rpl-5 (Large ribosomal subunit protein uL18), Caenorhabditis elegans [P49405]

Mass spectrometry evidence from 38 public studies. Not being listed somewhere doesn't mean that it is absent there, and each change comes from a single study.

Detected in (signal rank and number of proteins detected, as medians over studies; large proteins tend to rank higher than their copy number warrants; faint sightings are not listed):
* larva; rank 10 of 3300 (1 study)
* gonad; rank 9 of 2500 (1 study)
* adult worm; rank 12 of 2100 (1 study)
* intestine; rank 15 of 2100 (1 study)
* embryo; rank 15 of 1900 (1 study)
* gravid adult; rank 27 of 3400 (1 study)
* whole organism; rank 41 of 3800 (7 studies, 13 to 110)
* L4 larva; rank 42 of 3800 (2 studies, 27 to 58)
* young adult; rank 44 of 3000 (4 studies, 20 to 160)
* whole animal; rank 63 of 4300 (5 studies, 25 to 120)
* germline; rank 30 of 720 (1 study)
* whole worm; rank 45 of 1400 (1 study)
* dauer larva; rank 68 of 3100 (1 study)
* whole body; rank 93 of 4700 (11 studies, middle half 26 to 130)
* whole body (Caenorhabditis elegans with Salmonella enterica); rank 53 of 320 (1 study)

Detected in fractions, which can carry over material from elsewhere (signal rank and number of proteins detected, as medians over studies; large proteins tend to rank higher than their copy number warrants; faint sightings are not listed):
* whole animal, polysomes; rank 9 of 2900 (1 study)
* whole animal, insoluble fraction; rank 20 of 3900 (1 study)
* L4 larva, mitochondria; rank 47 of 5900 (1 study)
* whole-animal lysate, insoluble fraction; rank 39 of 2700 (1 study)
* whole-animal lysate, soluble fraction; rank 62 of 4000 (1 study)
* larva, soluble fraction; rank 100 of 790 (1 study)

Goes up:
* whole daf-2(e1370) mutant Caenorhabditis elegans larvae; L3 larvae (exiting dauer) vs dauer larvae: 3-fold (n=3)
* insoluble fraction of lysate from non-synchronized hsp-17 deletion Caenorhabditis elegans heated at 37 °C; added Hsp16.2 vs no added chaperone: 2.8-fold (n=4)

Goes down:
* single whole adult Caenorhabditis elegans worms; adult day 10 vs adult day 1: 3.6-fold (n=10)
* single whole adult Caenorhabditis elegans worms; adult day 5 vs adult day 1: 3.3-fold (n=11)
* soluble fraction of lysate from non-synchronized hsp-17 deletion Caenorhabditis elegans heated at 37 °C; added Hsp17 vs no added chaperone: 1.6-fold (n=4)
* whole adult C. elegans worms; day 5 vs day 1 of adulthood, wild type: 2-fold (n=4)
* whole adult C. elegans worms; day 15 vs day 1 of adulthood, wild type: 3.5-fold (n=4)
* whole adult Caenorhabditis elegans worms fed E. coli HT115; tif-1A RNAi vs control RNAi at adult day 12: 1.6-fold (n=5)
* whole adult Caenorhabditis elegans worms fed E. coli HT115; adult day 12 vs adult day 2, both control RNAi: 2-fold (n=5)
* whole 4-day-old adult Caenorhabditis elegans EG1285 unc-47p::GFP GABAergic reporter worms; 200 µg/mL silica nanoparticles vs water mock control: 1.5-fold (n=6)

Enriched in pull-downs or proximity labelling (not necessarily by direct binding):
* anti-GFP pull-downs from embryo extracts of C. elegans expressing SNA-2::GFP and auxin-degron-tagged SNA-3; SNA-2::GFP pull-down vs control beads, 5-Ph-IAA-AM-treated embryos: 3.1-fold (n=3)
* TurboID proximity-labelling pull-downs from adult Caenorhabditis elegans; TurboID::PRG-1 pull-down vs TurboID::PIE-1 3'UTR control: 2.3-fold (n=3)